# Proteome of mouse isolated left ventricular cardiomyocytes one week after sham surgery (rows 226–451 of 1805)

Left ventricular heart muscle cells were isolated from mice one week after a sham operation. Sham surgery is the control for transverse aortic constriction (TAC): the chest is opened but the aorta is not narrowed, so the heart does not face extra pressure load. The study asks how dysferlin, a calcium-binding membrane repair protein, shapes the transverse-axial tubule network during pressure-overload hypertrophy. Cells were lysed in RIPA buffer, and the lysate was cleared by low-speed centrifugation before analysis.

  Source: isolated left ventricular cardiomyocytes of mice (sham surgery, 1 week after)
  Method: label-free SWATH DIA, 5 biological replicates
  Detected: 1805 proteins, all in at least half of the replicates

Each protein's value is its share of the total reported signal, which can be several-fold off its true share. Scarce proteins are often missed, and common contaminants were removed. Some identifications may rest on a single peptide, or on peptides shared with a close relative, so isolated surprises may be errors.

| gene | share (%) |
| --- | --- |
| Macrod1 | 0.055 |
| Rps9 | 0.053 |
| Mtch2 | 0.053 |
| Jup | 0.052 |
| Col6a2 | 0.052 |
| Letm1 | 0.052 |
| Mmut | 0.051 |
| Rab7a | 0.051 |
| Atp1b1 | 0.05 |
| Lonp1 | 0.05 |
| Rmdn1 | 0.05 |
| Ephx2 | 0.05 |
| Hk2 | 0.05 |
| Hist1h2aa | 0.049 |
| Ugp2 | 0.049 |
| Smyd1 | 0.049 |
| Pfn1 | 0.048 |
| Acadsb | 0.047 |
| Hsp90b1 | 0.047 |
| Pccb | 0.047 |
| Ckb | 0.047 |
| Trap1 | 0.047 |
| Gpd1 | 0.047 |
| Ywhae | 0.046 |
| Mtnd4 | 0.046 |
| Ctsd | 0.045 |
| Ehd1 | 0.045 |
| Rpsa | 0.045 |
| Aldh5a1 | 0.044 |
| Acad9 | 0.044 |
| Ppa2 | 0.044 |
| Col6a3 | 0.043 |
| Fhl2 | 0.043 |
| Suclg2 | 0.043 |
| H1-4 | 0.042 |
| Aldh4a1 | 0.042 |
| Rab11b | 0.042 |
| Dnaja3 | 0.042 |
| C1qbp | 0.042 |
| Tuba4a | 0.042 |
| Afg3l2 | 0.041 |
| Iars2 | 0.041 |
| Clybl | 0.041 |
| Lama2 | 0.041 |
| Vwa8 | 0.04 |
| Opa1 | 0.04 |
| Hnrnpa2b1 | 0.04 |
| Agl | 0.04 |
| Hibadh | 0.04 |
| Mpc2 | 0.04 |
| Lap3 | 0.04 |
| Mlycd | 0.039 |
| Eci2 | 0.039 |
| Rpl7 | 0.039 |
| Hint2 | 0.038 |
| Cct7 | 0.038 |
| Slc25a20 | 0.038 |
| Auh | 0.038 |
| Sgca | 0.038 |
| Tubb4b | 0.037 |
| Sptbn1 | 0.037 |
| Lmna | 0.037 |
| Rpl4 | 0.036 |
| Bckdhb | 0.036 |
| Dpysl2 | 0.036 |
| Uba1 | 0.036 |
| Myh7 | 0.036 |
| Rps16 | 0.036 |
| Popdc2 | 0.036 |
| Mtnd5 | 0.036 |
| Akr1b10 | 0.036 |
| Dglucy | 0.036 |
| Uqcrb | 0.035 |
| Gstk1 | 0.035 |
| Cfl2 | 0.035 |
| Serpinh1 | 0.035 |
| Dsp | 0.035 |
| Crip2 | 0.035 |
| Pdk1 | 0.034 |
| Pgm5 | 0.034 |
| Lamb1 | 0.034 |
| Eno1 | 0.033 |
| Kyat3 | 0.033 |
| Lgals1 | 0.033 |
| Rpl6 | 0.032 |
| Hsd17b8 | 0.032 |
| Mtatp6 | 0.032 |
| P4hb | 0.032 |
| Nceh1 | 0.031 |
| Sorbs2 | 0.031 |
| Lamb2 | 0.031 |
| Rab2a | 0.03 |
| Dmd | 0.03 |
| Dstn | 0.029 |
| Hbb-bs | 0.029 |
| Apoo | 0.029 |
| Ptgr3 | 0.029 |
| Adprhl1 | 0.029 |
| Hsd17b4 | 0.029 |
| Gstm2 | 0.029 |
| Canx | 0.029 |
| Rtn4ip1 | 0.029 |
| Apobec2 | 0.029 |
| Wdr1 | 0.029 |
| Dnm1l | 0.029 |
| Slc2a4 | 0.029 |
| Dars1 | 0.028 |
| Cfl1 | 0.028 |
| Tpm1 | 0.028 |
| Apool | 0.028 |
| Slc16a1 | 0.028 |
| Atp1a2 | 0.028 |
| Gys1 | 0.028 |
| Mtatp8 | 0.028 |
| Gstp1 | 0.028 |
| Eef1g | 0.028 |
| Atp5f1d | 0.027 |
| Pmpca | 0.027 |
| Ncl | 0.027 |
| Abcb8 | 0.027 |
| Atad3a | 0.027 |
| Endog | 0.026 |
| Naxe | 0.026 |
| Ywhaz | 0.026 |
| Ak2 | 0.026 |
| Hspa4 | 0.026 |
| Ppib | 0.026 |
| Eef1a1 | 0.026 |
| Obscn | 0.025 |
| Cisd1 | 0.025 |
| Rps4x | 0.025 |
| Itgb1 | 0.025 |
| Sqor | 0.025 |
| Pkp2 | 0.025 |
| Ddt | 0.025 |
| Pabpc4 | 0.025 |
| Cct3 | 0.025 |
| Bdh1 | 0.025 |
| Cct8 | 0.025 |
| Ndufa4 | 0.025 |
| Bckdha | 0.025 |
| Acad8 | 0.024 |
| Tuba1a | 0.024 |
| Gnas | 0.024 |
| Cavin2 | 0.024 |
| Gdi2 | 0.024 |
| Naca | 0.024 |
| Hspb6 | 0.024 |
| Adss1 | 0.024 |
| Vps35 | 0.024 |
| Cct2 | 0.024 |
| Spr | 0.024 |
| Taco1 | 0.023 |
| Afg1l | 0.023 |
| Sirt5 | 0.023 |
| Coq6 | 0.023 |
| Cat | 0.023 |
| Akr7a2 | 0.023 |
| Rpl18 | 0.023 |
| Glod4 | 0.023 |
| Gfm1 | 0.023 |
| Ran | 0.023 |
| Ahnak | 0.022 |
| Atad1 | 0.022 |
| Flnc | 0.022 |
| Npepps | 0.022 |
| Unc45b | 0.022 |
| Timm50 | 0.022 |
| Tst | 0.022 |
| Ethe1 | 0.022 |
| L2hgdh | 0.022 |
| Psmd3 | 0.021 |
| Gnai2 | 0.021 |
| Rps8 | 0.021 |
| Rpl7a | 0.021 |
| Mfn1 | 0.021 |
| Tln1 | 0.021 |
| Calr | 0.021 |
| Eif5a | 0.021 |
| Psma7 | 0.021 |
| Timm44 | 0.021 |
| Gsta4 | 0.021 |
| Gpd1l | 0.021 |
| Cox7c | 0.021 |
| Paics | 0.021 |
| Hist1h2bq | 0.021 |
| Acaa1a | 0.02 |
| Parvb | 0.02 |
| Maob | 0.02 |
| Grhpr | 0.02 |
| Arhgdia | 0.02 |
| Rdx | 0.02 |
| Tmem143 | 0.02 |
| Ppp2r1a | 0.02 |
| Dync1h1 | 0.02 |
| Gm20425 | 0.02 |
| Gk | 0.02 |
| Itga7 | 0.02 |
| Anxa3 | 0.019 |
| Cacna2d1 | 0.019 |
| Tns1 | 0.019 |
| Gnb2 | 0.019 |
| Ak3 | 0.019 |
| Cbr4 | 0.019 |
| Rpl5 | 0.019 |
| Ctnna1 | 0.019 |
| Cct4 | 0.019 |
| Uqcr11 | 0.019 |
| Pcx | 0.019 |
| Gm9493 | 0.019 |
| Mif | 0.019 |
| Ywhag | 0.019 |
| Ptges2 | 0.019 |
| Nampt | 0.019 |
| Cavin4 | 0.018 |
| Gcdh | 0.018 |
| Sgcg | 0.018 |
| Rpl12 | 0.018 |
| Anxa11 | 0.018 |
| Alb | 0.018 |
| Rtn2 | 0.018 |
| H1-2 | 0.018 |
| Hsp90aa1 | 0.018 |
| Slc8a1 | 0.018 |
| Pdia6 | 0.017 |
| Nmnat3 | 0.017 |